== Bos taurus Protein dpy-30 homolog (DPY30) ==

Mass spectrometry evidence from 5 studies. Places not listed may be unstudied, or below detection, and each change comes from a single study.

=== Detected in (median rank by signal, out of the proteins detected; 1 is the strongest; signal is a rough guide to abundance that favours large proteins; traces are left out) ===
* sperm; rank 720 of 1400 (1 study)
* blastocyst; rank 1200 of 2000 (1 study)
* testis; rank 2000 of 4400 (1 study)
* granulosa cells; rank 2900 of 4100 (1 study)

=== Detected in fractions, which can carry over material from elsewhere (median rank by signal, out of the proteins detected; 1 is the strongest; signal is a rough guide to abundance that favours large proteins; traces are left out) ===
* endometrium, decellularized extracellular matrix; rank 510 of 1900 (1 study)
* oviduct, decellularized extracellular matrix; rank 670 of 2500 (1 study)

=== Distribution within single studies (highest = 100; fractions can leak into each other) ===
* endometrium decellularized extracellular matrix 100, oviduct decellularized extracellular matrix 87, ovarian cortex decellularized extracellular matrix 73, ovarian medulla decellularized extracellular matrix 49